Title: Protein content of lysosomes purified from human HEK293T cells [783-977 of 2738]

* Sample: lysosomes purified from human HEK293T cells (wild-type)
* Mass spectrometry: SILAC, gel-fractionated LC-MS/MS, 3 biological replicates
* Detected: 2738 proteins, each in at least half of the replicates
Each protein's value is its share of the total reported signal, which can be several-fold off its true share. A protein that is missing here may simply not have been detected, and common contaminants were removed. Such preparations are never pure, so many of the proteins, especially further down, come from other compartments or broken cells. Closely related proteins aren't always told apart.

{"gene": "HNRNPD", "abundance (%)": 0.016, "seen_in": "3/3"}
{"gene": "NUCB1", "abundance (%)": 0.016, "seen_in": "3/3"}
{"gene": "LUC7L2", "abundance (%)": 0.016, "seen_in": "3/3"}
{"gene": "CALCOCO1", "abundance (%)": 0.016, "seen_in": "3/3"}
{"gene": "MPZL1", "abundance (%)": 0.016, "seen_in": "3/3"}
{"gene": "EMC2", "abundance (%)": 0.016, "seen_in": "3/3"}
{"gene": "HNRNPA3", "abundance (%)": 0.016, "seen_in": "3/3"}
{"gene": "SPCS3", "abundance (%)": 0.016, "seen_in": "3/3"}
{"gene": "RPL22", "abundance (%)": 0.016, "seen_in": "3/3"}
{"gene": "RACK1", "abundance (%)": 0.016, "seen_in": "3/3"}
{"gene": "PTGFRN", "abundance (%)": 0.016, "seen_in": "3/3"}
{"gene": "PI4K2B", "abundance (%)": 0.016, "seen_in": "3/3"}
{"gene": "HNRNPU", "abundance (%)": 0.016, "seen_in": "3/3"}
{"gene": "ESYT1", "abundance (%)": 0.016, "seen_in": "3/3"}
{"gene": "RP2", "abundance (%)": 0.016, "seen_in": "3/3"}
{"gene": "STXBP3", "abundance (%)": 0.016, "seen_in": "3/3"}
{"gene": "RPL24", "abundance (%)": 0.016, "seen_in": "3/3"}
{"gene": "CLN3", "abundance (%)": 0.016, "seen_in": "3/3"}
{"gene": "PSMB6", "abundance (%)": 0.016, "seen_in": "3/3"}
{"gene": "RRBP1", "abundance (%)": 0.016, "seen_in": "3/3"}
{"gene": "LRP10", "abundance (%)": 0.016, "seen_in": "3/3"}
{"gene": "MFGE8", "abundance (%)": 0.015, "seen_in": "3/3"}
{"gene": "COX5B", "abundance (%)": 0.015, "seen_in": "3/3"}
{"gene": "FKBP4", "abundance (%)": 0.015, "seen_in": "3/3"}
{"gene": "TMED9", "abundance (%)": 0.015, "seen_in": "3/3"}
{"gene": "TOM1", "abundance (%)": 0.015, "seen_in": "3/3"}
{"gene": "SEC63", "abundance (%)": 0.015, "seen_in": "3/3"}
{"gene": "RPS25", "abundance (%)": 0.015, "seen_in": "3/3"}
{"gene": "PPP1CC", "abundance (%)": 0.015, "seen_in": "3/3"}
{"gene": "HMGB2", "abundance (%)": 0.015, "seen_in": "3/3"}
{"gene": "STT3A", "abundance (%)": 0.015, "seen_in": "3/3"}
{"gene": "MDH1", "abundance (%)": 0.015, "seen_in": "3/3"}
{"gene": "MARS1", "abundance (%)": 0.015, "seen_in": "3/3"}
{"gene": "KIDINS220", "abundance (%)": 0.015, "seen_in": "3/3"}
{"gene": "NDUFS1", "abundance (%)": 0.015, "seen_in": "3/3"}
{"gene": "HNRNPA1", "abundance (%)": 0.015, "seen_in": "3/3"}
{"gene": "ITGA6", "abundance (%)": 0.015, "seen_in": "3/3"}
{"gene": "NUP205", "abundance (%)": 0.015, "seen_in": "3/3"}
{"gene": "ACO2", "abundance (%)": 0.015, "seen_in": "3/3"}
{"gene": "VPS41", "abundance (%)": 0.015, "seen_in": "3/3"}
{"gene": "EMC1", "abundance (%)": 0.015, "seen_in": "3/3"}
{"gene": "VPS29", "abundance (%)": 0.015, "seen_in": "3/3"}
{"gene": "SSR4", "abundance (%)": 0.015, "seen_in": "3/3"}
{"gene": "VRK1", "abundance (%)": 0.015, "seen_in": "3/3"}
{"gene": "HP1BP3", "abundance (%)": 0.015, "seen_in": "3/3"}
{"gene": "USP14", "abundance (%)": 0.015, "seen_in": "3/3"}
{"gene": "MTHFD2", "abundance (%)": 0.015, "seen_in": "3/3"}
{"gene": "AGPS", "abundance (%)": 0.015, "seen_in": "3/3"}
{"gene": "SLC4A2", "abundance (%)": 0.015, "seen_in": "3/3"}
{"gene": "NDUFS2", "abundance (%)": 0.015, "seen_in": "3/3"}
{"gene": "GJA1", "abundance (%)": 0.015, "seen_in": "3/3"}
{"gene": "ACSL3", "abundance (%)": 0.014, "seen_in": "3/3"}
{"gene": "RAP1A", "abundance (%)": 0.014, "seen_in": "3/3"}
{"gene": "TFAM", "abundance (%)": 0.014, "seen_in": "3/3"}
{"gene": "C9orf72", "abundance (%)": 0.014, "seen_in": "3/3"}
{"gene": "RRM1", "abundance (%)": 0.014, "seen_in": "3/3"}
{"gene": "KIF14", "abundance (%)": 0.014, "seen_in": "3/3"}
{"gene": "HPRT1", "abundance (%)": 0.014, "seen_in": "3/3"}
{"gene": "UPF3B", "abundance (%)": 0.014, "seen_in": "3/3"}
{"gene": "TIMM50", "abundance (%)": 0.014, "seen_in": "3/3"}
{"gene": "SEMA6A", "abundance (%)": 0.014, "seen_in": "3/3"}
{"gene": "RDX", "abundance (%)": 0.014, "seen_in": "3/3"}
{"gene": "PSMA5", "abundance (%)": 0.014, "seen_in": "3/3"}
{"gene": "CISD2", "abundance (%)": 0.014, "seen_in": "3/3"}
{"gene": "ITGB1", "abundance (%)": 0.014, "seen_in": "3/3"}
{"gene": "GARS1", "abundance (%)": 0.014, "seen_in": "3/3"}
{"gene": "MRPS22", "abundance (%)": 0.014, "seen_in": "3/3"}
{"gene": "RAB39A", "abundance (%)": 0.014, "seen_in": "3/3"}
{"gene": "DNMT1", "abundance (%)": 0.014, "seen_in": "3/3"}
{"gene": "STX4", "abundance (%)": 0.014, "seen_in": "3/3"}
{"gene": "ETF1", "abundance (%)": 0.014, "seen_in": "3/3"}
{"gene": "SMPDL3A", "abundance (%)": 0.014, "seen_in": "3/3"}
{"gene": "DDR2", "abundance (%)": 0.014, "seen_in": "3/3"}
{"gene": "SLC2A1", "abundance (%)": 0.014, "seen_in": "3/3"}
{"gene": "HGSNAT", "abundance (%)": 0.014, "seen_in": "3/3"}
{"gene": "INTS1", "abundance (%)": 0.014, "seen_in": "2/3"}
{"gene": "EPRS1", "abundance (%)": 0.014, "seen_in": "3/3"}
{"gene": "TMEM185A", "abundance (%)": 0.013, "seen_in": "2/3"}
{"gene": "NDUFB10", "abundance (%)": 0.013, "seen_in": "3/3"}
{"gene": "PLXNA1", "abundance (%)": 0.013, "seen_in": "3/3"}
{"gene": "PLXNA2", "abundance (%)": 0.013, "seen_in": "3/3"}
{"gene": "HSPH1", "abundance (%)": 0.013, "seen_in": "3/3"}
{"gene": "ANXA6", "abundance (%)": 0.013, "seen_in": "3/3"}
{"gene": "NDRG1", "abundance (%)": 0.013, "seen_in": "3/3"}
{"gene": "RFC4", "abundance (%)": 0.013, "seen_in": "3/3"}
{"gene": "DNAJC7", "abundance (%)": 0.013, "seen_in": "3/3"}
{"gene": "SFT2D2", "abundance (%)": 0.013, "seen_in": "3/3"}
{"gene": "UCHL1", "abundance (%)": 0.013, "seen_in": "3/3"}
{"gene": "MON1A", "abundance (%)": 0.013, "seen_in": "3/3"}
{"gene": "PNPT1", "abundance (%)": 0.013, "seen_in": "3/3"}
{"gene": "NDUFS3", "abundance (%)": 0.013, "seen_in": "3/3"}
{"gene": "RPS16", "abundance (%)": 0.013, "seen_in": "3/3"}
{"gene": "MESD", "abundance (%)": 0.013, "seen_in": "3/3"}
{"gene": "GLS", "abundance (%)": 0.013, "seen_in": "3/3"}
{"gene": "P3H1", "abundance (%)": 0.013, "seen_in": "3/3"}
{"gene": "CORO1C", "abundance (%)": 0.013, "seen_in": "3/3"}
{"gene": "MAT2A", "abundance (%)": 0.013, "seen_in": "3/3"}
{"gene": "ARPC2", "abundance (%)": 0.013, "seen_in": "3/3"}
{"gene": "PTBP1", "abundance (%)": 0.013, "seen_in": "3/3"}
{"gene": "ZDHHC9", "abundance (%)": 0.013, "seen_in": "3/3"}
{"gene": "RPS3A", "abundance (%)": 0.013, "seen_in": "3/3"}
{"gene": "RSPRY1", "abundance (%)": 0.013, "seen_in": "3/3"}
{"gene": "RFC5", "abundance (%)": 0.013, "seen_in": "3/3"}
{"gene": "VAPA", "abundance (%)": 0.013, "seen_in": "3/3"}
{"gene": "RPS2", "abundance (%)": 0.013, "seen_in": "3/3"}
{"gene": "XRCC6", "abundance (%)": 0.013, "seen_in": "3/3"}
{"gene": "RPL26", "abundance (%)": 0.012, "seen_in": "3/3"}
{"gene": "MRPS15", "abundance (%)": 0.012, "seen_in": "3/3"}
{"gene": "NPEPPS", "abundance (%)": 0.012, "seen_in": "3/3"}
{"gene": "FKBP8", "abundance (%)": 0.012, "seen_in": "3/3"}
{"gene": "CADM1", "abundance (%)": 0.012, "seen_in": "3/3"}
{"gene": "TSFM", "abundance (%)": 0.012, "seen_in": "3/3"}
{"gene": "PSMA3", "abundance (%)": 0.012, "seen_in": "3/3"}
{"gene": "NENF", "abundance (%)": 0.012, "seen_in": "3/3"}
{"gene": "LMAN1", "abundance (%)": 0.012, "seen_in": "3/3"}
{"gene": "ETFA", "abundance (%)": 0.012, "seen_in": "3/3"}
{"gene": "GIPC1", "abundance (%)": 0.012, "seen_in": "3/3"}
{"gene": "CA2", "abundance (%)": 0.012, "seen_in": "3/3"}
{"gene": "DYNC1LI1", "abundance (%)": 0.012, "seen_in": "3/3"}
{"gene": "NDUFS8", "abundance (%)": 0.012, "seen_in": "3/3"}
{"gene": "TOM1L1", "abundance (%)": 0.012, "seen_in": "3/3"}
{"gene": "DCAF7", "abundance (%)": 0.012, "seen_in": "3/3"}
{"gene": "ADAM10", "abundance (%)": 0.012, "seen_in": "3/3"}
{"gene": "MRPL45", "abundance (%)": 0.012, "seen_in": "3/3"}
{"gene": "NCAPD2", "abundance (%)": 0.012, "seen_in": "3/3"}
{"gene": "PSMD6", "abundance (%)": 0.012, "seen_in": "2/3"}
{"gene": "GFM1", "abundance (%)": 0.012, "seen_in": "3/3"}
{"gene": "AKAP11", "abundance (%)": 0.012, "seen_in": "3/3"}
{"gene": "FGFR1", "abundance (%)": 0.012, "seen_in": "3/3"}
{"gene": "PLSCR1", "abundance (%)": 0.012, "seen_in": "3/3"}
{"gene": "LYN", "abundance (%)": 0.012, "seen_in": "3/3"}
{"gene": "TIMM13", "abundance (%)": 0.012, "seen_in": "3/3"}
{"gene": "PSMB4", "abundance (%)": 0.012, "seen_in": "3/3"}
{"gene": "NUP35", "abundance (%)": 0.012, "seen_in": "3/3"}
{"gene": "MOSPD2", "abundance (%)": 0.012, "seen_in": "3/3"}
{"gene": "MYO1B", "abundance (%)": 0.012, "seen_in": "3/3"}
{"gene": "HNRNPH1", "abundance (%)": 0.012, "seen_in": "2/3"}
{"gene": "ARPC4", "abundance (%)": 0.012, "seen_in": "3/3"}
{"gene": "ACTA2", "abundance (%)": 0.012, "seen_in": "3/3"}
{"gene": "NOMO2", "abundance (%)": 0.012, "seen_in": "3/3"}
{"gene": "NUP155", "abundance (%)": 0.012, "seen_in": "3/3"}
{"gene": "NCLN", "abundance (%)": 0.012, "seen_in": "3/3"}
{"gene": "AP2M1", "abundance (%)": 0.012, "seen_in": "3/3"}
{"gene": "CNNM3", "abundance (%)": 0.012, "seen_in": "3/3"}
{"gene": "STT3B", "abundance (%)": 0.012, "seen_in": "3/3"}
{"gene": "VAMP4", "abundance (%)": 0.012, "seen_in": "3/3"}
{"gene": "GLO1", "abundance (%)": 0.012, "seen_in": "3/3"}
{"gene": "PRPS2", "abundance (%)": 0.012, "seen_in": "3/3"}
{"gene": "PTK7", "abundance (%)": 0.012, "seen_in": "3/3"}
{"gene": "EHD3", "abundance (%)": 0.012, "seen_in": "3/3"}
{"gene": "SRPRA", "abundance (%)": 0.012, "seen_in": "3/3"}
{"gene": "ILF2", "abundance (%)": 0.012, "seen_in": "3/3"}
{"gene": "CLINT1", "abundance (%)": 0.012, "seen_in": "3/3"}
{"gene": "NETO2", "abundance (%)": 0.012, "seen_in": "3/3"}
{"gene": "EXTL2", "abundance (%)": 0.011, "seen_in": "2/3"}
{"gene": "SDC4", "abundance (%)": 0.011, "seen_in": "3/3"}
{"gene": "AP2A1", "abundance (%)": 0.011, "seen_in": "3/3"}
{"gene": "ABCE1", "abundance (%)": 0.011, "seen_in": "3/3"}
{"gene": "DHCR24", "abundance (%)": 0.011, "seen_in": "3/3"}
{"gene": "SSRP1", "abundance (%)": 0.011, "seen_in": "3/3"}
{"gene": "PLPP1", "abundance (%)": 0.011, "seen_in": "3/3"}
{"gene": "SLC25A11", "abundance (%)": 0.011, "seen_in": "3/3"}
{"gene": "TXN", "abundance (%)": 0.011, "seen_in": "3/3"}
{"gene": "DAG1", "abundance (%)": 0.011, "seen_in": "3/3"}
{"gene": "RPL29", "abundance (%)": 0.011, "seen_in": "3/3"}
{"gene": "MRPS27", "abundance (%)": 0.011, "seen_in": "3/3"}
{"gene": "ATP1B1", "abundance (%)": 0.011, "seen_in": "3/3"}
{"gene": "CHID1", "abundance (%)": 0.011, "seen_in": "3/3"}
{"gene": "MYO1C", "abundance (%)": 0.011, "seen_in": "3/3"}
{"gene": "TOP2B", "abundance (%)": 0.011, "seen_in": "3/3"}
{"gene": "DHX9", "abundance (%)": 0.011, "seen_in": "3/3"}
{"gene": "OCIAD1", "abundance (%)": 0.011, "seen_in": "3/3"}
{"gene": "JAM3", "abundance (%)": 0.011, "seen_in": "3/3"}
{"gene": "ATAD3A", "abundance (%)": 0.011, "seen_in": "3/3"}
{"gene": "SLC19A1", "abundance (%)": 0.011, "seen_in": "3/3"}
{"gene": "CHP1", "abundance (%)": 0.011, "seen_in": "3/3"}
{"gene": "TOMM22", "abundance (%)": 0.011, "seen_in": "3/3"}
{"gene": "ATRN", "abundance (%)": 0.011, "seen_in": "3/3"}
{"gene": "DDX5", "abundance (%)": 0.011, "seen_in": "3/3"}
{"gene": "NCAPH", "abundance (%)": 0.011, "seen_in": "2/3"}
{"gene": "CHST14", "abundance (%)": 0.011, "seen_in": "3/3"}
{"gene": "FREM2", "abundance (%)": 0.011, "seen_in": "3/3"}
{"gene": "CNN3", "abundance (%)": 0.011, "seen_in": "3/3"}
{"gene": "YIPF3", "abundance (%)": 0.011, "seen_in": "3/3"}
{"gene": "NDRG3", "abundance (%)": 0.011, "seen_in": "3/3"}
{"gene": "GOLGB1", "abundance (%)": 0.011, "seen_in": "3/3"}
{"gene": "F11R", "abundance (%)": 0.011, "seen_in": "2/3"}
{"gene": "CLIC1", "abundance (%)": 0.011, "seen_in": "3/3"}
{"gene": "IL6ST", "abundance (%)": 0.011, "seen_in": "3/3"}
{"gene": "AGK", "abundance (%)": 0.011, "seen_in": "3/3"}
{"gene": "MYDGF", "abundance (%)": 0.011, "seen_in": "3/3"}
{"gene": "VPS4A", "abundance (%)": 0.011, "seen_in": "3/3"}
{"gene": "RPL5", "abundance (%)": 0.011, "seen_in": "3/3"}
{"gene": "RABL3", "abundance (%)": 0.011, "seen_in": "3/3"}
{"gene": "SORD", "abundance (%)": 0.011, "seen_in": "3/3"}